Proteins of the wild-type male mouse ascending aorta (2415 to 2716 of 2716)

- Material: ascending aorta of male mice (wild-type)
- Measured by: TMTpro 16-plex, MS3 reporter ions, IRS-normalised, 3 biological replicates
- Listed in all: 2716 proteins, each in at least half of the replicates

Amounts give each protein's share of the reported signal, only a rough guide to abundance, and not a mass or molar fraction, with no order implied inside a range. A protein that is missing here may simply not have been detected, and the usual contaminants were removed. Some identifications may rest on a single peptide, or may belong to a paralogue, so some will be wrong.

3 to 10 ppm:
Aarsd1 (Alanyl-tRNA editing protein Aarsd1); Acy1 (Aminoacylase-1); Adcy7 (Adenylate cyclase type 7); Agfg1 (Arf-GAP domain and FG repeat-containing protein 1); Agfg2 (Arf-GAP domain and FG repeat-containing protein 2); Agpat1 (1-acyl-sn-glycerol-3-phosphate acyltransferase alpha); Aldh1l1 (Cytosolic 10-formyltetrahydrofolate dehydrogenase); Aldh5a1 (Succinate-semialdehyde dehydrogenase, mitochondrial); Alg2 (Alpha-1,3/1,6-mannosyltransferase ALG2).
Ampd2 (AMP deaminase 2); Ankfy1 (Rabankyrin-5); Apex1 (DNA repair nuclease/redox regulator APEX1); Arfgap2 (ADP-ribosylation factor GTPase-activating protein 2); Arfgap3 (ADP-ribosylation factor GTPase-activating protein 3); Art3 (Ecto-ADP-ribosyltransferase 3); Atxn10 (Ataxin-10); Bag5 (BAG family molecular chaperone regulator 5); Bcas2 (Pre-mRNA-splicing factor SPF27).
Bcs1l (Mitochondrial chaperone BCS1); Bltp1 (Bridge-like lipid transfer protein family member 1); Braf (Serine/threonine-protein kinase B-raf); Btf3 (Transcription factor BTF3); C1qa (Complement C1q subcomponent subunit A); Capn5 (Calpain-5); Ccdc9b (Coiled-coil domain-containing protein 9B); Ccz1 (Vacuolar fusion protein CCZ1 homolog); Cdc5l (Cell division cycle 5-like protein).
Cdh5 (Cadherin-5); Celf2 (CUGBP Elav-like family member 2); Cep135 (Centrosomal protein of 135 kDa); Chad (Chondroadherin); Ckm (Creatine kinase M-type); Clip2 (CAP-Gly domain-containing linker protein 2); Cnnm3 (Metal transporter CNNM3); Cnpy4 (Protein canopy homolog 4); Col16a1 (Collagen alpha-1(XVI) chain).
Cops6 (COP9 signalosome complex subunit 6); Cpq (Carboxypeptidase Q); Cpsf6 (Cleavage and polyadenylation specificity factor subunit 6); Crbn (Protein cereblon); Creld2 (Protein disulfide isomerase Creld2); Cryzl2 (Quinone oxidoreductase-like protein 2); Ctsc (Dipeptidyl peptidase 1); Ctsz (Cathepsin Z); Dcun1d1 (DCN1-like protein 1).
Ddx50 (ATP-dependent RNA helicase DDX50); Dguok (Deoxyguanosine kinase, mitochondrial); Dip2a (Disco-interacting protein 2 homolog A); Dock8 (Dedicator of cytokinesis protein 8); Dpf2 (Zinc finger protein ubi-d4); Drg1 (Developmentally-regulated GTP-binding protein 1); Dync1li2 (Cytoplasmic dynein 1 light intermediate chain 2); Echdc1 (Ethylmalonyl-CoA decarboxylase); Edc4 (Enhancer of mRNA-decapping protein 4).
Elmo2 (Engulfment and cell motility protein 2); Emc10 (ER membrane protein complex subunit 10); Emc2 (ER membrane protein complex subunit 2); Eng (Endoglin); Engase (Cytosolic endo-beta-N-acetylglucosaminidase); Epn1 (Epsin-1); Exosc3 (Exosome complex component RRP40); Exosc6 (Exosome complex component MTR3); Exosc9 (Exosome complex component RRP45).
Fat4 (Protocadherin Fat 4); Fbxo4 (F-box only protein 4); Fbxo6 (F-box only protein 6); Fyttd1 (UAP56-interacting factor); Fzd1 (Frizzled-1); Gaa (Lysosomal alpha-glucosidase); Gak (Cyclin-G-associated kinase); Gapvd1 (GTPase-activating protein and VPS9 domain-containing protein 1); Gba1 (Lysosomal acid glucosylceramidase).
Gcat (2-amino-3-ketobutyrate coenzyme A ligase, mitochondrial); Gclm (Glutamate--cysteine ligase regulatory subunit); Gnai3 (Guanine nucleotide-binding protein G(i) subunit alpha-3); Golga2 (Golgin subfamily A member 2); Gorasp1 (Golgi reassembly-stacking protein 1); Gpd1l (Glycerol-3-phosphate dehydrogenase 1-like protein); Grb10 (Growth factor receptor-bound protein 10); Gys1 (Glycogen [starch] synthase, muscle); H1-3 (Histone H1.3).
Hdac2 (Histone deacetylase 2); Hdgfl2 (Hepatoma-derived growth factor-related protein 2); Heatr5a (HEAT repeat-containing protein 5A); Htra2 (Serine protease HTRA2, mitochondrial); Igbp1 (Immunoglobulin-binding protein 1); Igsf3 (Immunoglobulin superfamily member 3); Igtp (Immunity-related GTPase family M protein 3); Inpp5k (Inositol polyphosphate 5-phosphatase K); Itfg1 (T-cell immunomodulatory protein).
Kdelr1 (ER lumen protein-retaining receptor 1); Kif13a (Kinesin-like protein KIF13A); Kif1b (Kinesin-like protein KIF1B); L2hgdh (L-2-hydroxyglutarate dehydrogenase, mitochondrial); Lbr (Delta(14)-sterol reductase LBR); Lcp1 (Plastin-2); Lima1 (LIM domain and actin-binding protein 1); Llgl1 (Lethal(2) giant larvae protein homolog 1); Lrrc1 (Leucine-rich repeat-containing protein 1).
Lrrc8a (Volume-regulated anion channel subunit LRRC8A); Lrrc8c (Volume-regulated anion channel subunit LRRC8C); Ly75 (Lymphocyte antigen 75); Lypla1 (Acyl-protein thioesterase 1); Map2k2 (Dual specificity mitogen-activated protein kinase kinase 2); Map2k4 (Dual specificity mitogen-activated protein kinase kinase 4); Marchf5 (E3 ubiquitin-protein ligase MARCHF5); Masp2 (Mannan-binding lectin serine protease 2); Mavs (Mitochondrial antiviral-signaling protein).
Mboat7 (Membrane-bound acylglycerophosphatidylinositol O-acyltransferase MBOAT7); Mcts1 (Malignant T-cell-amplified sequence 1); Metap2 (Methionine aminopeptidase 2); Mia3 (Transport and Golgi organization protein 1 homolog); Mios (GATOR2 complex protein MIOS); Mmp2 (72 kDa type IV collagenase); Mri1 (Methylthioribose-1-phosphate isomerase); Mrpl37 (Large ribosomal subunit protein mL37); Myh3 (Myosin-3).
Naa15 (N-alpha-acetyltransferase 15, NatA auxiliary subunit); Nadk2 (NAD kinase 2, mitochondrial); Nae1 (NEDD8-activating enzyme E1 regulatory subunit); Nck1 (SH2/SH3 adapter protein Nck1); Ndufaf2 (NADH dehydrogenase [ubiquinone] 1 alpha subcomplex assembly factor 2); Nfkb1 (Nuclear factor NF-kappa-B p105 subunit); Nhlrc2 (NHL repeat-containing protein 2); Nmt1 (Glycylpeptide N-tetradecanoyltransferase 1); Nmt2 (Glycylpeptide N-tetradecanoyltransferase 2).
Notch3 (Neurogenic locus notch homolog protein 3); Nrp1 (Neuropilin-1); Nsdhl (Sterol-4-alpha-carboxylate 3-dehydrogenase, decarboxylating); Ntpcr (Cancer-related nucleoside-triphosphatase homolog); Nub1 (NEDD8 ultimate buster 1); Nudt21 (Cleavage and polyadenylation specificity factor subunit 5); Nup54 (Nuclear pore complex protein Nup54); Nup85 (Nuclear pore complex protein Nup85); Nutf2 (Nuclear transport factor 2).
Nxf1 (Nuclear RNA export factor 1); Ogt (UDP-N-acetylglucosamine--peptide N-acetylglucosaminyltransferase 110 kDa subunit); Osbpl1a (Oxysterol-binding protein-related protein 1); Pacsin3 (Protein kinase C and casein kinase II substrate protein 3); Pamr1 (Inactive serine protease PAMR1); Pds5a (Sister chromatid cohesion protein PDS5 homolog A); Pdzd8 (PDZ domain-containing protein 8); Pgrmc2 (Membrane-associated progesterone receptor component 2); Phf2 (Lysine-specific demethylase PHF2).
Phgdh (D-3-phosphoglycerate dehydrogenase); Pigs (GPI-anchor transamidase component PIGS); Pik3c2a (Phosphatidylinositol 4-phosphate 3-kinase C2 domain-containing subunit alpha); Plcb1 (1-phosphatidylinositol 4,5-bisphosphate phosphodiesterase beta-1); Plscr4 (Phospholipid scramblase 4); Polr2c (DNA-directed RNA polymerase II subunit RPB3); Polr2e (DNA-directed RNA polymerases I, II, and III subunit RPABC1); Polr2m (DNA-directed RNA polymerase II subunit GRINL1A); Ppie (Peptidyl-prolyl cis-trans isomerase E).
Ppl (Periplakin); Ppm1b (Protein phosphatase 1B); Ppp6r1 (Serine/threonine-protein phosphatase 6 regulatory subunit 1); Prkaa2 (5'-AMP-activated protein kinase catalytic subunit alpha-2); Prodh (Proline dehydrogenase 1, mitochondrial); Prss23 (Serine protease 23); Ptbp3 (Polypyrimidine tract-binding protein 3); Ptges2 (Prostaglandin E synthase 2); Ptpn21 (Tyrosine-protein phosphatase non-receptor type 21).
Ptpn9 (Tyrosine-protein phosphatase non-receptor type 9); Ptprc (Receptor-type tyrosine-protein phosphatase C); Ptprs (Receptor-type tyrosine-protein phosphatase S); Pxdn (Peroxidasin homolog); Rab13 (Ras-related protein Rab-13); Rab3gap1 (Rab3 GTPase-activating protein catalytic subunit); Rab4a (Ras-related protein Rab-4A); Rab4b (Ras-related protein Rab-4B); Rabgap1 (Rab GTPase-activating protein 1).
Rap2b (Ras-related protein Rap-2b); Rigi (Antiviral innate immune response receptor RIG-I); Rmnd1 (Required for meiotic nuclear division protein 1 homolog); Rplp1 (Large ribosomal subunit protein P1); Rprd1b (Regulation of nuclear pre-mRNA domain-containing protein 1B); Sart3 (Spliceosome associated factor 3, U4/U6 recycling protein); Scrn1 (Secernin-1); Sec23b (Protein transport protein Sec23B); Septin10 (Septin-10).
Sestd1 (SEC14 domain and spectrin repeat-containing protein 1); Sf3b4 (Splicing factor 3B subunit 4); Sfxn2 (Sideroflexin-2); Sfxn5 (Sideroflexin-5); Shoc2 (Leucine-rich repeat protein SHOC-2); Sin3b (Paired amphipathic helix protein Sin3b); Skic3 (Superkiller complex protein 3); Slc25a17 (Peroxisomal membrane protein PMP34); Slc25a19 (Mitochondrial thiamine pyrophosphate carrier).
Slc25a22 (Mitochondrial glutamate carrier 1); Slc25a23 (Mitochondrial adenyl nucleotide antiporter SLC25A23); Slc2a3 (Solute carrier family 2, facilitated glucose transporter member 3); Slc44a1 (Choline transporter-like protein 1); Smad2 (Mothers against decapentaplegic homolog 2); Smarca4 (SWI/SNF-related matrix-associated actin-dependent regulator of chromatin subfamily A member 4); Smarcd3 (SWI/SNF-related matrix-associated actin-dependent regulator of chromatin subfamily D member 3); Sntg2 (Gamma-2-syntrophin); Snw1 (SNW domain-containing protein 1).
Sp1 (Transcription factor Sp1); Spats2l (SPATS2-like protein); Sphkap (A-kinase anchor protein SPHKAP); Srrm1 (Serine/arginine repetitive matrix protein 1); Srrm2 (Serine/arginine repetitive matrix protein 2); Srsf10 (Serine/arginine-rich splicing factor 10); Stab1 (Stabilin-1); Stk38l (Serine/threonine-protein kinase 38-like); Strn (Striatin).
Strn4 (Striatin-4); Surf1 (Surfeit locus protein 1); Tagln3 (Transgelin-3); Tapbp (Tapasin); Tars3 (Threonine--tRNA ligase 2, cytoplasmic); Tbc1d2b (TBC1 domain family member 2B); Tbl2 (Transducin beta-like protein 2); Timm50 (Mitochondrial import inner membrane translocase subunit TIM50); Tmem147 (BOS complex subunit TMEM147).
Tmem165 (Putative divalent cation/proton antiporter TMEM165); Tmem214 (Transmembrane protein 214); Tmem63a (Mechanosensitive cation channel TMEM63A); Tmlhe (Trimethyllysine dioxygenase, mitochondrial); Tor4a (Torsin-4A); Trappc12 (Trafficking protein particle complex subunit 12); Trip12 (E3 ubiquitin-protein ligase TRIP12); Trpv2 (Transient receptor potential cation channel subfamily V member 2); Tubg1 (Tubulin gamma-1 chain).
Twf2 (Twinfilin-2); U2af1 (Splicing factor U2AF 35 kDa subunit); Uba3 (NEDD8-activating enzyme E1 catalytic subunit); Uba5 (Ubiquitin-like modifier-activating enzyme 5); Ubxn6 (UBX domain-containing protein 6); Ugdh (UDP-glucose 6-dehydrogenase); Ugt1a6 (UDP-glucuronosyltransferase 1A6); Usp39 (Ubiquitin carboxyl-terminal hydrolase 39); Usp9y (Ubiquitin carboxyl-terminal hydrolase 9Y).
Vamp3 (Vesicle-associated membrane protein 3); Vps33b (Vacuolar protein sorting-associated protein 33B); Vps35l (VPS35 endosomal protein-sorting factor-like); Vti1b (Vesicle transport through interaction with t-SNAREs homolog 1B); Wnk1 (Serine/threonine-protein kinase WNK1); Xrcc6 (X-ray repair cross-complementing protein 6); Ybx3 (Y-box-binding protein 3); Ykt6 (Synaptobrevin homolog YKT6); Zfr (Zinc finger RNA-binding protein).

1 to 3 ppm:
Adck1 (AarF domain-containing protein kinase 1); Anapc2 (Anaphase-promoting complex subunit 2); Arid1b (AT-rich interactive domain-containing protein 1B); Arih1 (E3 ubiquitin-protein ligase ARIH1); Ate1 (Arginyl-tRNA--protein transferase 1); Bdh1 (D-beta-hydroxybutyrate dehydrogenase, mitochondrial); Cc2d1a (Coiled-coil and C2 domain-containing protein 1A); Cdkn2aip (CDKN2A-interacting protein); Chid1 (Chitinase domain-containing protein 1); Col11a2 (Collagen alpha-2(XI) chain); Dglucy (D-glutamate cyclase, mitochondrial); Dnajb2 (DnaJ homolog subfamily B member 2); Dock5 (Dedicator of cytokinesis protein 5); Dock9 (Dedicator of cytokinesis protein 9); Dus3l (tRNA-dihydrouridine(47) synthase [NAD(P)(+)]-like); Echdc3 (Enoyl-CoA hydratase domain-containing protein 3, mitochondrial); Fam120c (Constitutive coactivator of PPAR-gamma-like protein 2); Fcn1 (Ficolin-1); Fkbp15 (FK506-binding protein 15); Fndc3b (Fibronectin type III domain-containing protein 3B); Gatad2b (Transcriptional repressor p66-beta); Gnb3 (Guanine nucleotide-binding protein G(I)/G(S)/G(T) subunit beta-3); Golga4 (Golgin subfamily A member 4); Gpam (Glycerol-3-phosphate acyltransferase 1, mitochondrial); Gpc1 (Glypican-1); Grip2 (Glutamate receptor-interacting protein 2); H2-Q10 (H-2 class I histocompatibility antigen, Q10 alpha chain); Hars2 (Histidine--tRNA ligase, mitochondrial); Hs1bp3 (HCLS1-binding protein 3); Inf2 (Inverted formin-2).
Itgb2 (Integrin beta-2); Itpkb (Kinase); Lars2 (Probable leucine--tRNA ligase, mitochondrial); Lgalsl (Galectin-related protein); Lrch3 (DISP complex protein LRCH3); Mark2 (Serine/threonine-protein kinase MARK2); Mipep (Mitochondrial intermediate peptidase); Mmrn2 (Multimerin-2); Myl7 (Myosin regulatory light chain 2, atrial isoform); Myoz2 (Myozenin-2); Ntrk3 (NT-3 growth factor receptor); Pbdc1 (Protein PBDC1); Pgrmc1 (Membrane-associated progesterone receptor component 1); Pla2g15 (Lysosomal phospholipase A and acyltransferase); Ppp6r3 (Serine/threonine-protein phosphatase 6 regulatory subunit 3); Ptcd3 (Small ribosomal subunit protein mS39); Rad21 (Double-strand-break repair protein rad21 homolog); Slc8a1 (Sodium/calcium exchanger 1); Snx17 (Sorting nexin-17); Taf15 (TAF15 RNA polymerase II, TATA box binding protein (TBP)-associated factor); Tap2 (Antigen peptide transporter 2); Timp2 (Metalloproteinase inhibitor 2); Tnik (Traf2 and NCK-interacting protein kinase); Ufm1 (Ubiquitin-fold modifier 1).

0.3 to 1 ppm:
Coro1a (Coronin-1A); Exoc3 (Exocyst complex component 3); Pde3b (cGMP-inhibited 3',5'-cyclic phosphodiesterase 3B); Ppfia3 (Liprin-alpha-3); Wdsub1 (WD repeat, SAM and U-box domain-containing protein 1).